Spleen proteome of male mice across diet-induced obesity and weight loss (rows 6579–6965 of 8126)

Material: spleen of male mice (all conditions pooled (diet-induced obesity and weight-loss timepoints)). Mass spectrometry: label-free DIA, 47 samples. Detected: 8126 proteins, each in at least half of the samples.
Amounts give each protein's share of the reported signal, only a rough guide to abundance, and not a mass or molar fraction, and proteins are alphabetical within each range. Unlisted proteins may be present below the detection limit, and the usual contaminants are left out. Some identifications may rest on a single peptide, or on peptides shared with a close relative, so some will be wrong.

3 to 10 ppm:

| Gene name | Protein id | Description |
| --- | --- | --- |
| Aasdhppt | Q9CQF6 | L-aminoadipate-semialdehyde dehydrogenase-phosphopantetheinyl transferase |
| Abca1 | P41233 | Phospholipid-transporting ATPase ABCA1 |
| Abcc10 | Q8R4P9 | ATP-binding cassette sub-family C member 10 |
| Abcc5 | Q9R1X5 | ATP-binding cassette sub-family C member 5 |
| Abcd4 | O89016 | Lysosomal cobalamin transporter ABCD4 |
| Abhd17c/Abhd17a | Q8VCV1 | Alpha/beta hydrolase domain-containing protein 17C |
| Acacb | E9Q4Z2 | Acetyl-CoA carboxylase 2 |
| Acd | Q5EE38 | Adrenocortical dysplasia protein |
| Actr8 | Q8R2S9 | Actin-related protein 8 |
| Adam9 | Q61072 | Disintegrin and metalloproteinase domain-containing protein 9 |
| Adhfe1 | Q8R0N6 | Hydroxyacid-oxoacid transhydrogenase, mitochondrial |
| Aftph | Q80WT5 | Aftiphilin |
| Ag2 | Q3UPL5 | Uncharacterized protein C11orf96 homolog |
| Aktip | Q64362 | AKT-interacting protein |
| Aldh5a1 | Q8BWF0 | Succinate-semialdehyde dehydrogenase, mitochondrial |
| Alkbh6 | Q8K2U2 | Probable RNA/DNA demethylase ALKBH6 |
| Angpt1 | O08538 | Angiopoietin-1 |
| Ankzf1 | Q80UU1 | tRNA endonuclease ANKZF1 |
| Ap4e1 | Q80V94 | AP-4 complex subunit epsilon-1 |
| Aplf | Q9D842 | Aprataxin and PNK-like factor |
| Aplp2 | Q06335 | Amyloid beta precursor like protein 2 |
| Apobec2 | Q9WV35 | C->U-editing enzyme APOBEC-2 |
| Arfip2 | Q8K221 | Arfaptin-2 |
| Arid3a | Q62431 | AT-rich interactive domain-containing protein 3A |
| Arl14ep | Q8BIX3 | ARL14 effector protein |
| Arl6ip6 | Q8BH07 | ADP-ribosylation factor-like protein 6-interacting protein 6 |
| Arsg | Q3TYD4 | Arylsulfatase G |
| Atg2b | Q80XK6 | Autophagy-related protein 2 homolog B |
| Atp1a2 | Q6PIE5 | Sodium/potassium-transporting ATPase subunit alpha-2 |
| Baiap2 | Q8BKX1 | BAR/IMD domain-containing adapter protein 2 |
| Baz2a | Q91YE5 | Bromodomain adjacent to zinc finger domain protein 2A |
| Bcl11a | Q9QYE3 | BCL11 transcription factor A |
| Bhlha15 | Q9QYC3 | Class A basic helix-loop-helix protein 15 |
| Bloc1s6 | Q9R0C0 | Biogenesis of lysosome-related organelles complex 1 subunit 6 |
| Bltp1 | A2AAE1 | Bridge-like lipid transfer protein family member 1 |
| Brd7 | O88665 | Bromodomain-containing protein 7 |
| Bud13 | Q8R149 | BUD13 homolog |
| C2cd2 | E9Q3C1 | C2 domain-containing protein 2 |
| Cacul1 | Q8R0X2 | CDK2-associated and cullin domain-containing protein 1 |
| Calcrl | Q9R1W5 | Calcitonin gene-related peptide type 1 receptor |
| Card9 | A2AIV8 | Caspase recruitment domain-containing protein 9 |
| Cars2 | Q8BYM8 | Probable cysteine--tRNA ligase, mitochondrial |
| Caskin2 | Q8VHK1 | Caskin-2 |
| Cass4 | Q08EC4 | Cas scaffolding protein family member 4 |
| Ccdc102a | Q3TMW1 | Coiled-coil domain-containing protein 102A |
| Ccdc69 | Q3TCJ8 | Coiled-coil domain-containing protein 69 |
| Ccdc97 | Q9DBT3 | Coiled-coil domain-containing protein 97 |
| Cd274 | Q9EP73 | Programmed cell death 1 ligand 1 |
| Cd28 | P31041 | T-cell-specific surface glycoprotein CD28 |
| Cdc42bpa | Q3UU96 | Serine/threonine-protein kinase MRCK alpha |
| Cdt1 | Q8R4E9 | DNA replication factor Cdt1 |
| Ceacam2 | Q925P2 | Cell adhesion molecule CEACAM2 |
| Cemip2 | Q5FWI3 | Cell surface hyaluronidase |
| Cep120 | Q7TSG1 | Centrosomal protein of 120 kDa |
| Cep350 | E9Q309 | Centrosome-associated protein 350 |
| Cep63 | Q3UPP8 | Centrosomal protein of 63 kDa |
| Cep97 | Q9CZ62 | Centrosomal protein of 97 kDa |
| Cgas | Q8C6L5 | Cyclic GMP-AMP synthase |
| Chd5 | A2A8L1 | Chromodomain-helicase-DNA-binding protein 5 |
| Cip2a | Q8BWY9 | Protein CIP2A |
| Clk1 | P22518 | Dual specificity protein kinase CLK1 |
| Clspn | Q80YR7 | Claspin |
| Cnep1r1 | Q3UJ81 | Nuclear envelope phosphatase-regulatory subunit 1 |
| Coq4 | Q8BGB8 | Ubiquinone biosynthesis protein COQ4 homolog, mitochondrial |
| Cpxm2 | Q9D2L5 | Inactive carboxypeptidase-like protein X2 |
| Crocc | Q8CJ40 | Rootletin |
| Cryab | P23927 | Alpha-crystallin B chain |
| D17h6s53e | Q9Z1R4 | Uncharacterized protein C6orf47 homolog |
| Dab2 | P98078 | Disabled homolog 2 |
| Dctd | Q8K2D6 | Deoxycytidylate deaminase |
| Ddx51 | Q6P9R1 | ATP-dependent RNA helicase DDX51 |
| Dennd5b | A2RSQ0 | DENN domain-containing protein 5B |
| Dhps | Q3TXU5 | Deoxyhypusine synthase |
| Dhrsx | Q8VBZ0 | Polyprenol dehydrogenase |
| Diaph3 | Q9Z207 | Protein diaphanous homolog 3 |
| Dicer1 | Q8R418 | Endoribonuclease Dicer |
| Dipk2a | Q3USZ8 | Divergent protein kinase domain 2A |
| Dmac2l | Q9CRA7 | ATP synthase subunit s, mitochondrial |
| Dock6 | Q8VDR9 | Dedicator of cytokinesis protein 6 |
| Dohh | Q99LN9 | Deoxyhypusine hydroxylase |
| Dolk | Q8R2Y3 | Dolichol kinase |
| Dop1b | Q3UHQ6 | Protein DOP1B |
| Dpcd | Q8BPA8 | Protein DPCD |
| DSCC1 | Q14AI0 | Sister chromatid cohesion protein DCC1 |
| Dusp12 | Q9D0T2 | Dual specificity protein phosphatase 12 |
| Eapp | Q5BU09 | E2F-associated phosphoprotein |
| Edem3 | Q2HXL6 | ER degradation-enhancing alpha-mannosidase-like protein 3 |
| Elovl1 | Q9JLJ5 | Very long chain fatty acid elongase 1 |
| Enah | Q03173 | Protein enabled homolog |
| Epc1 | Q8C9X6 | Enhancer of polycomb homolog 1 |
| Epg5 | Q80TA9 | Ectopic P granules protein 5 homolog |
| Eppk1 | Q8R0W0 | Epiplakin |
| F12 | Q80YC5 | Coagulation factor XII |
| Fads2 | Q9Z0R9 | Acyl-CoA 6-desaturase |
| Fiz1 | Q9WTJ4 | Flt3-interacting zinc finger protein 1 |
| Fkbp7 | O54998 | Peptidyl-prolyl cis-trans isomerase FKBP7 |
| Fmc1 | Q9CR13 | Protein FMC1 homolog |
| Fmo2 | Q8K2I3 | Dimethylaniline monooxygenase [N-oxide-forming] 2 |
| Focad | A2AKG8 | Focadhesin |
| Fxyd5 | P97808 | FXYD domain-containing ion transport regulator 5 |
| Gatb | Q99JT1 | Glutamyl-tRNA(Gln) amidotransferase subunit B, mitochondrial |
| Gcc2 | Q8CHG3 | GRIP and coiled-coil domain-containing protein 2 |
| Gcfc2 | Q8BKT3 | Intron Large complex component GCFC2 |
| Gemin7 | Q9CWY4 | Gem-associated protein 7 |
| Gemin8 | Q8BHE1 | Gem-associated protein 8 |
| Ggta1 | P23336 | N-acetyllactosaminide alpha-1,3-galactosyltransferase |
| Glb1l | Q8VC60 | Beta-galactosidase-1-like protein |
| Gnb1l | Q9EQ15 | Guanine nucleotide-binding protein subunit beta-like protein 1 |
| Gpc6 | Q9R087 | Glypican-6 |
| Gpn2 | Q8VEJ1 | GPN-loop GTPase 2 |
| Gpr171 | Q8BG55 | G-protein coupled receptor 171 |
| Gps2 | Q921N8 | G protein pathway suppressor 2 |
| Grk3 | Q3UYH7 | G protein-coupled receptor kinase 3 |
| Gtf2h4 | O70422 | General transcription factor IIH subunit 4 |
| Gtpbp3 | Q923K4 | 5-taurinomethyluridine-[tRNA] synthase subunit GTPB3, mitochondrial |
| Guf1 | Q8C3X4 | Translation factor Guf1, mitochondrial |
| Gxylt1 | Q3UHH8 | Glucoside xylosyltransferase 1 |
| Hdac7 | Q8C2B3 | Histone deacetylase 7 |
| Heatr5a | Q5PRF0 | HEAT repeat-containing protein 5A |
| Herpud1 | Q9JJK5 | Homocysteine-responsive endoplasmic reticulum-resident ubiquitin-like domain member 1 protein |
| Hfm1 | D3Z4R1 | Probable ATP-dependent DNA helicase HFM1 |
| Hmces | Q8R1M0 | Abasic site processing protein HMCES |
| Hmg20b | Q9Z104 | SWI/SNF-related matrix-associated actin-dependent regulator of chromatin subfamily E member 1-related |
| Hmmr | Q00547 | Hyaluronan mediated motility receptor |
| Hps1 | O08983 | BLOC-3 complex member HPS1 |
| Hps3 | Q91VB4 | BLOC-2 complex member HPS3 |
| Hyal1 | Q91ZJ9 | Hyaluronidase-1 |
| Idnk | Q8R0J8 | Probable gluconokinase |
| Ifrd1 | P19182 | Interferon-related developmental regulator 1 |
| Ighv1-61 | P01749 | Ig heavy chain V region 3 |
| Ighv1-84 | P06327 | Immunoglobulin heavy variable 1-84 |
| Ikbip | Q9DBZ1 | Inhibitor of nuclear factor kappa-B kinase-interacting protein |
| Ikbke | Q9R0T8 | Inhibitor of nuclear factor kappa-B kinase subunit epsilon |
| Il1rn | P25085 | Interleukin-1 receptor antagonist protein |
| Il6st | Q00560 | Interleukin-6 receptor subunit beta |
| Ilrun | Q3TT38 | Protein ILRUN |
| Ing1 | Q9QXV3 | Inhibitor of growth protein 1 |
| Insr | P15208 | Insulin receptor |
| Ip6k1 | Q6PD10 | Inositol hexakisphosphate kinase 1 |
| Iqcb1 | Q8BP00 | IQ calmodulin-binding motif-containing protein 1 |
| Irak2 | Q8CFA1 | Interleukin-1 receptor-associated kinase-like 2 |
| Islr | Q6GU68 | Immunoglobulin superfamily containing leucine-rich repeat protein |
| Itgb2l | Q3UV74 | Integrin beta-2-like protein |
| Itgb4 | A2A863 | Integrin beta-4 |
| Jakmip1 | Q8BVL9 | Janus kinase and microtubule-interacting protein 1 |
| Jmjd7 | P0C872 | Bifunctional peptidase and (3S)-lysyl hydroxylase Jmjd7 |
| Kansl1 | Q80TG1 | KAT8 regulatory NSL complex subunit 1 |
| Kansl3 | A2RSY1 | KAT8 regulatory NSL complex subunit 3 |
| Kbtbd4 | Q8R179 | Kelch repeat and BTB domain-containing protein 4 |
| Kdm1b | Q8CIG3 | Lysine-specific histone demethylase 1B |
| Kdm4a | Q8BW72 | Lysine-specific demethylase 4A |
| Kdm5a | Q3UXZ9 | Lysine-specific demethylase 5A |
| Kel | Q9EQF2 | Kell blood group glycoprotein homolog |
| Khdc4 | Q3TCX3 | KH homology domain-containing protein 4 |
| Khk | P97328 | Ketohexokinase |
| Kif18b | Q6PFD6 | Kinesin-like protein KIF18B |
| Kif20a | P97329 | Kinesin-like protein KIF20A |
| Kirrel1 | Q80W68 | Kin of IRRE-like protein 1 |
| Klf3 | Q60980 | Krueppel-like factor 3 |
| Kptn | Q8VCX6 | KICSTOR complex protein kaptin |
| Lama2 | Q60675 | Laminin subunit alpha-2 |
| Llgl1 | Q80Y17 | Lethal(2) giant larvae protein homolog 1 |
| Lonp2 | Q9DBN5 | Lon protease homolog 2, peroxisomal |
| Lpcat4 | Q6NVG1 | Lysophospholipid acyltransferase LPCAT4 |
| Lrmda | Q9D9B4 | Leucine-rich melanocyte differentiation-associated protein |
| Lrrc1 | Q80VQ1 | Leucine-rich repeat-containing protein 1 |
| Lsm14b | Q8CGC4 | Protein LSM14 homolog B |
| Ltb | P41155 | Lymphotoxin-beta |
| Maf | P54843 | Transcription factor Maf |
| Manea | Q6NXH2 | Glycoprotein endo-alpha-1,2-mannosidase |
| Map2k5 | Q9WVS7 | Dual specificity mitogen-activated protein kinase kinase 5 |
| Map3k1 | P53349 | Mitogen-activated protein kinase kinase kinase 1 |
| Map3k20 | Q9ESL4 | Mitogen-activated protein kinase kinase kinase 20 |
| Map3k4 | O08648 | Mitogen-activated protein kinase kinase kinase 4 |
| Map3k5 | O35099 | Mitogen-activated protein kinase kinase kinase 5 |
| Map3k7 | Q62073 | Mitogen-activated protein kinase kinase kinase 7 |
| Mapk7 | Q9WVS8 | Mitogen-activated protein kinase 7 |
| Mat1a | Q91X83 | S-adenosylmethionine synthase isoform type-1 |
| Med29 | Q9DB91 | Mediator of RNA polymerase II transcription subunit 29 |
| Mettl9 | Q9EPL4 | Protein-L-histidine N-pros-methyltransferase |
| Mib1 | Q80SY4 | E3 ubiquitin-protein ligase MIB1 |
| Mical3 | Q8CJ19 | [F-actin]-monooxygenase MICAL3 |
| Mipep | A6H611 | Mitochondrial intermediate peptidase |
| Mlf2 | Q99KX1 | Myeloid leukemia factor 2 |
| Mmrn2 | A6H6E2 | Multimerin-2 |
| Morc2b | Q8C5W4 | ATPase MORC2B |
| Mrc2 | Q64449 | C-type mannose receptor 2 |
| Mrm1 | Q99J25 | rRNA methyltransferase 1, mitochondrial |
| Mrpl30 | Q9D7N6 | Large ribosomal subunit protein uL30m |
| Mrpl33 | Q9CQP0 | Large ribosomal subunit protein bL33m |
| Mrpl55 | Q9CZ83 | Large ribosomal subunit protein mL55 |
| Mrpl57 | Q9CQF8 | Large ribosomal subunit protein mL63 |
| Mto1 | Q923Z3 | 5-taurinomethyluridine-[tRNA] synthase subunit MTO1, mitochondrial |
| Mtss2 | Q6P9S0 | Protein MTSS 2 |
| Mtus1 | Q5HZI1 | Microtubule-associated tumor suppressor 1 homolog |
| Myct1 | Q8R411 | Myc target protein 1 |
| Mysm1 | Q69Z66 | Deubiquitinase MYSM1 |
| Nabp2 | Q8R2Y9 | SOSS complex subunit B1 |
| Naip2 | Q9QUK4 | Baculoviral IAP repeat-containing protein 1b |
| Ncaph2 | Q8BSP2 | Condensin-2 complex subunit H2 |
| Nccrp1 | G3X9C2 | F-box only protein 50 |
| Ncoa1 | P70365 | Nuclear receptor coactivator 1 |
| Ncor2 | Q9WU42 | Nuclear receptor corepressor 2 |
| Nde1 | Q9CZA6 | Nuclear distribution protein nudE homolog 1 |
| Ndor1 | A2AI05 | NADPH-dependent diflavin oxidoreductase 1 |
| Nf1 | Q04690 | Neurofibromin |
| Nfasc | Q810U3 | Neurofascin |
| Nhej1 | Q3KNJ2 | Non-homologous end-joining factor 1 |
| Nkrf | Q8BY02 | NF-kappa-B-repressing factor |
| Nmnat1 | Q9EPA7 | Nicotinamide/nicotinic acid mononucleotide adenylyltransferase 1 |
| Nom1 | Q3UFM5 | Nucleolar MIF4G domain-containing protein 1 |
| Npr2 | Q6VVW5 | Atrial natriuretic peptide receptor 2 |
| Nr1h2 | Q60644 | Oxysterols receptor LXR-beta |
| Nradd | Q8CJ26 | Death domain-containing membrane protein NRADD |
| Nufip2 | Q5F2E7 | FMR1-interacting protein NUFIP2 |
| Nusap1 | Q9ERH4 | Nucleolar and spindle-associated protein 1 |
| Odf2 | A3KGV1 | Outer dense fiber protein 2 |
| Or8g18 | P34983 | Olfactory receptor 8G18 |
| Orc5 | Q9WUV0 | Origin recognition complex subunit 5 |
| Ormdl1 | Q921I0 | ORM1-like protein 1 |
| Osbpl1a | Q91XL9 | Oxysterol-binding protein-related protein 1 |
| Otud5 | Q3U2S4 | OTU domain-containing protein 5 |
| Oxnad1 | Q8VE38 | Oxidoreductase NAD-binding domain-containing protein 1 |
| Pan3 | Q640Q5 | PAN2-PAN3 deadenylation complex subunit Pan3 |
| Panx1 | Q9JIP4 | Pannexin-1 |
| Paxip1 | Q6NZQ4 | PAX-interacting protein 1 |
| Pbld2 | Q9CXN7 | Phenazine biosynthesis-like domain-containing protein 2 |
| Pcm1 | Q9R0L6 | Pericentriolar material 1 protein |
| Pex6 | Q99LC9 | Peroxisomal ATPase PEX6 |
| Pglyrp1 | O88593 | Peptidoglycan recognition protein 1 |
| Phc3 | Q8CHP6 | Polyhomeotic-like protein 3 |
| Pheta2 | Q14B98 | Sesquipedalian-2 |
| Phka2 | Q8BWJ3 | Phosphorylase b kinase regulatory subunit alpha, liver isoform |
| Phldb2 | Q8K1N2 | Pleckstrin homology-like domain family B member 2 |
| Phrf1 | A6H619 | PHD and RING finger domain-containing protein 1 |
| Pi4k2b | Q8CBQ5 | Phosphatidylinositol 4-kinase type 2-beta |
| Piezo1 | E2JF22 | Piezo-type mechanosensitive ion channel component 1 |
| Pih1d2 | Q8CHR9 | PIH1 domain-containing protein 2 |
| Pik3c2a | Q61194 | Phosphatidylinositol 4-phosphate 3-kinase C2 domain-containing subunit alpha |
| Pinx1 | Q9CZX5 | PIN2/TERF1-interacting telomerase inhibitor 1 |
| Pip5k1a | P70182 | Phosphatidylinositol 4-phosphate 5-kinase type-1 alpha |
| Pitpnm2 | Q6ZPQ6 | Membrane-associated phosphatidylinositol transfer protein 2 |
| Plcb2 | A3KGF7 | 1-phosphatidylinositol 4,5-bisphosphate phosphodiesterase beta-2 |
| Plin4 | O88492 | Perilipin-4 |
| Plpp6 | Q9D4F2 | Polyisoprenoid diphosphate/phosphate phosphohydrolase PLPP6 |
| Plxna1 | P70206 | Plexin-A1 |
| Plxnc1 | Q9QZC2 | Plexin-C1 |
| Poc1a | Q8JZX3 | POC1 centriolar protein homolog A |
| Polr1b | P70700 | DNA-directed RNA polymerase I subunit RPA2 |
| Polr3b | P59470 | DNA-directed RNA polymerase III subunit RPC2 |
| Polr3h | Q9D2C6 | DNA-directed RNA polymerase III subunit RPC8 |
| Pomgnt2 | Q8BW41 | Protein O-linked-mannose beta-1,4-N-acetylglucosaminyltransferase 2 |
| Pop4 | Q9CR08 | Ribonuclease P protein subunit p29 |
| Pou2f2 | Q00196 | POU domain, class 2, transcription factor 2 |
| Ppm1d | Q9QZ67 | Protein phosphatase 1D |
| Prc1 | Q99K43 | Protein regulator of cytokinesis 1 |
| Prkcq | Q02111 | Protein kinase C theta type |
| Prkd3 | Q8K1Y2 | Serine/threonine-protein kinase D3 |
| Prkdc | P97313 | DNA-dependent protein kinase catalytic subunit |
| Ptp4a3 | Q9D658 | Protein tyrosine phosphatase type IVA 3 |
| Ptprm | P28828 | Receptor-type tyrosine-protein phosphatase mu |
| Q3TTL0 | Q3TTL0 | Uncharacterized protein C3orf38 homolog |
| Q80X32 | Q80X32 | UPF0461 protein C5orf24 homolog |
| Q8BGC1 | Q8BGC1 | UPF0489 protein C5orf22 homolog |
| Rab11fip1 | Q9D620 | Rab11 family-interacting protein 1 |
| Rab11fip5 | Q8R361 | Rab11 family-interacting protein 5 |
| Rab2b | P59279 | Ras-related protein Rab-2B |
| Rab37 | Q9JKM7 | Ras-related protein Rab-37 |
| Rab3ip | Q68EF0 | Rab-3A-interacting protein |
| Rab44 | Q8CB87 | Ras-related protein Rab-44 |
| Rad17 | Q6NXW6 | Cell cycle checkpoint protein RAD17 |
| Rbfox2/Rbfox1 | Q8BP71 | RNA binding protein fox-1 homolog 2 |
| Rbl1 | Q64701 | Retinoblastoma-like protein 1 |
| Rbm47 | Q91WT8 | RNA-binding protein 47 |
| Rbm4b | Q8VE92 | RNA-binding protein 4B |
| Rdh7 | O88451 | Retinol dehydrogenase 7 |
| Rere | Q80TZ9 | Arginine-glutamic acid dipeptide repeats protein |
| Rfxap | Q8VCG9 | Regulatory factor X-associated protein |
| Rgcc | Q9DBX1 | Regulator of cell cycle RGCC |
| Rgl2 | Q61193 | Ral guanine nucleotide dissociation stimulator-like 2 |
| Rilpl1 | Q9JJC6 | RILP-like protein 1 |
| Riok3 | Q9DBU3 | Serine/threonine-protein kinase RIO3 |
| Rmnd1 | Q8CI78 | Required for meiotic nuclear division protein 1 homolog |
| Rnf135 | Q9CWS1 | E3 ubiquitin-protein ligase RNF135 |
| Rnf181 | Q9CY62 | E3 ubiquitin-protein ligase RNF181 |
| Rnf214 | Q8BFU3 | RING finger protein 214 |
| Robo2 | Q7TPD3 | Roundabout homolog 2 |
| Rogdi | Q3TDK6 | Protein rogdi homolog |
| Rpp40 | Q8R1F9 | Ribonuclease P protein subunit p40 |
| Rrp36 | Q3UFY0 | Ribosomal RNA processing protein 36 homolog |
| Rspry1 | Q8BVR6 | RING finger and SPRY domain-containing protein 1 |
| Rtn2 | O70622 | Reticulon-2 |
| Rubcnl | Q3TD16 | Protein associated with UVRAG as autophagy enhancer |
| Rxra | P28700 | Retinoic acid receptor RXR-alpha |
| Sash1 | P59808 | SAM and SH3 domain-containing protein 1 |
| Sat2 | Q6P8J2 | Thialysine N-epsilon-acetyltransferase |
| Sav1 | Q8VEB2 | Protein salvador homolog 1 |
| Scin | Q60604 | Scinderin |
| Sdk2 | Q6V4S5 | Protein sidekick-2 |
| Selenop | P70274 | Selenoprotein P |
| Serpina10 | Q8R121 | Protein Z-dependent protease inhibitor |
| Sh2d4a | Q9D7V1 | SH2 domain-containing protein 4A |
| Sin3b | Q62141 | Paired amphipathic helix protein Sin3b |
| Sirt1 | Q923E4 | NAD-dependent protein deacetylase sirtuin-1 |
| Sla2 | Q8R4L0 | Src-like-adapter 2 |
| Slc25a15 | Q9WVD5 | Mitochondrial ornithine transporter 1 |
| Slc25a46 | Q9CQS4 | Mitochondrial outer membrane protein SLC25A46 |
| Slc30a1 | Q60738 | Proton-coupled zinc antiporter SLC30A1 |
| Slc41a3 | Q921R8 | Solute carrier family 41 member 3 |
| Slco3a1 | Q8R3L5 | Solute carrier organic anion transporter family member 3A1 |
| Smg7 | Q5RJH6 | Nonsense-mediated mRNA decay factor SMG7 |
| Smim15 | Q3UTD9 | Small integral membrane protein 15 |
| Smim7 | Q5RKS2 | Small integral membrane protein 7 |
| Smpd1 | Q04519 | Sphingomyelin phosphodiesterase |
| Snx14 | Q8BHY8 | Sorting nexin-14 |
| Sos1 | Q62245 | Son of sevenless homolog 1 |
| Sp3 | O70494 | Transcription factor Sp3 |
| Spc25 | Q3UA16 | Kinetochore protein Spc25 |
| Spen | Q62504 | Msx2-interacting protein |
| Spon1 | Q8VCC9 | Spondin-1 |
| Ssh2 | Q5SW75 | Protein phosphatase Slingshot homolog 2 |
| St6galnac4 | Q9R2B6 | Alpha-N-acetyl-neuraminyl-2,3-beta-galactosyl-1,3-N-acetyl-galactosaminide alpha-2,6-sialyltransferase |
| Stk38l | Q7TSE6 | Serine/threonine-protein kinase 38-like |
| Strada | Q3UUJ4 | STE20-related kinase adapter protein alpha |
| Tacc3 | Q9JJ11 | Transforming acidic coiled-coil-containing protein 3 |
| Taf1 | Q80UV9 | Transcription initiation factor TFIID subunit 1 |
| Taf4b | G5E8Z2 | Transcription initiation factor TFIID subunit 4B |
| Tbxa2r | P30987 | Thromboxane A2 receptor |
| Tdrp | Q8C5P7 | Testis development-related protein |
| Tent4b | Q68ED3 | Terminal nucleotidyltransferase 4B |
| Tfcp2 | Q9ERA0 | Alpha-globin transcription factor CP2 |
| Tfpt | Q3U1J1 | TCF3 fusion partner homolog |
| Tgfbr2 | Q62312 | TGF-beta receptor type-2 |
| Tgfbrap1 | Q3UR70 | Transforming growth factor-beta receptor-associated protein 1 |
| Thap12 | Q9CUX1 | 52 kDa repressor of the inhibitor of the protein kinase |
| Tln2 | Q71LX4 | Talin-2 |
| Tm4sf1 | Q64302 | Transmembrane 4 L6 family member 1 |
| Tmc6 | Q7TN60 | Transmembrane channel-like protein 6 |
| Tmco6 | Q8BQX5 | Transmembrane and coiled-coil domain-containing protein 6 |
| Tmed1 | Q3V009 | Transmembrane emp24 domain-containing protein 1 |
| Tmem143 | Q8VD26 | Transmembrane protein 143 |
| Tmem167b | Q80X45 | Protein kish-B |
| Tmem40 | Q4FJU9 | Transmembrane protein 40 |
| Tnfrsf13c | Q9D8D0 | Tumor necrosis factor receptor superfamily member 13C |
| Tnik | P83510 | Traf2 and NCK-interacting protein kinase |
| Tnrc6b | Q8BKI2 | Trinucleotide repeat-containing gene 6B protein |
| Tom1l1 | Q923U0 | TOM1-like protein 1 |
| Tor2a | Q8R1J9 | Torsin-2A |
| Treml4 | Q3LRV9 | Trem-like transcript 4 protein |
| Trim24 | Q64127 | Transcription intermediary factor 1-alpha |
| Trip6 | Q9Z1Y4 | Thyroid receptor-interacting protein 6 |
| Trmt10a | Q8C1Z8 | tRNA methyltransferase 10 homolog A |
| Trmu | Q9DAT5 | Mitochondrial tRNA-specific 2-thiouridylase 1 |
| Trp53inp1 | Q9QXE4 | Tumor protein p53-inducible nuclear protein 1 |
| Tsc1 | Q9EP53 | Hamartin |
| Tsen54 | Q8C2A2 | tRNA-splicing endonuclease subunit Sen54 |
| Ttc7b | E9Q6P5 | Tetratricopeptide repeat protein 7B |
| Ttf2 | Q5NC05 | Transcription termination factor 2 |
| Ubap2 | Q91VX2 | Ubiquitin-associated protein 2 |
| Ube2t | Q9CQ37 | Ubiquitin-conjugating enzyme E2 T |
| Ube3b | Q9ES34 | Ubiquitin-protein ligase E3B |
| Unc119 | Q9Z2R6 | Protein unc-119 homolog A |
| Uroc1 | Q8VC12 | Urocanate hydratase |
| Vcpkmt | Q8C436 | Protein N-lysine methyltransferase METTL21D |
| Wdr41 | Q3UDP0 | WD repeat-containing protein 41 |
| Wdr59 | Q8C0M0 | GATOR2 complex protein WDR59 |
| Wdr64 | Q9D565 | WD repeat-containing protein 64 |
| Wdr83 | Q9DAJ4 | WD repeat domain-containing protein 83 |
| Wiz | O88286 | Protein Wiz |
| Wnt5a | P22725 | Protein Wnt-5a |
| Wnt9b | O35468 | Protein Wnt-9b |
| Wrap73 | Q9JM98 | WD repeat-containing protein WRAP73 |
| Xxylt1 | Q3U4G3 | Xyloside xylosyltransferase 1 |
| Yod1 | Q8CB27 | Ubiquitin thioesterase OTU1 |
| Zc3h3 | Q8CHP0 | Zinc finger CCCH domain-containing protein 3 |
| Zfpm1 | O35615 | Zinc finger protein ZFPM1 |
| Zfyve19 | Q9DAZ9 | Abscission/NoCut checkpoint regulator |
| Zfyve27 | Q3TXX3 | Protrudin |
| Znf462 | B1AWL2 | Zinc finger protein 462 |
| Znf598 | Q80YR4 | E3 ubiquitin-protein ligase ZNF598 |
| Znf668 | Q8K2R5 | Zinc finger protein 668 |
| Znf787 | Q8BIF9 | Zinc finger protein 787 |
| Znf865 | Q3U3I9 | Zinc finger protein 865 |
| Znhit6 | Q3UFB2 | Box C/D snoRNA protein 1 |
| Zrsr2 | Q62377 | U2 small nuclear ribonucleoprotein auxiliary factor 35 kDa subunit-related protein 2 |
| Zswim8 | Q3UHH1 | Zinc finger SWIM domain-containing protein 8 |
| Zwilch | Q8R060 | Protein zwilch homolog |